# Uncharacterized oxidoreductase YqkF (yqkF) in Bacillus subtilis [P54569]

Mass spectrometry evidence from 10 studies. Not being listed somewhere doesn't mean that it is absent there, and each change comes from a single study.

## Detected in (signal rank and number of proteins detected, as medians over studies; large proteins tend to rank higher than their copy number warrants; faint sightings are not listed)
- pellicle biofilm  #620 of 2500 (1 study)
- spores and germinating cells  #520 of 1500 (1 study)
- cultured cells  #830 of 1700 (7 studies, 280 to 950)
- spores  #830 of 1300 (1 study)

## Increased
- Bacillus subtilis PY79 wild-type cells | 3% ethanol (60 min) vs untreated | 5.5x (n=3)
- Bacillus subtilis PY79 cells with clean deletion of rsbRA-rsbS and all other stressosome components | 3% ethanol (60 min) vs untreated, in stressosome deletion strain | 5.4x (n=3)
- Bacillus subtilis PY79 cells with stop codons in rsbRA and rsbS and deletion of other stressosome components | 3% ethanol (60 min) vs untreated, in rsbRA/rsbS stop-codon strain | 4.6x (n=3)
- Bacillus subtilis cultures grown in LB medium at 37 °C | 15 min at 54 °C vs before heat shock, wild type | 2.1x (n=3)
- Bacillus subtilis cultures grown in LB medium at 37 °C | 30 min at 54 °C vs before heat shock, wild type | 3x (n=3)
- Bacillus subtilis cultures grown in LB medium at 37 °C | 60 min at 54 °C vs before heat shock, wild type | 2.4x (n=3)
- Bacillus subtilis cultures grown in LB medium at 37 °C | 30 min at 54 °C vs before heat shock, ymcA deletion | 1.8x (n=3)
- Bacillus subtilis 168 cells grown in LB | transition phase vs late exponential phase, wild type | 1.8x (n=4)
- Bacillus subtilis 168 cells grown in LB | transition phase vs late exponential phase, (p)ppGpp0 mutant | 1.6x (n=4)
- pellicle biofilm of Bacillus subtilis NCIB 3610 | 32 h vs 8 h of biofilm growth | 1.6x (n=3)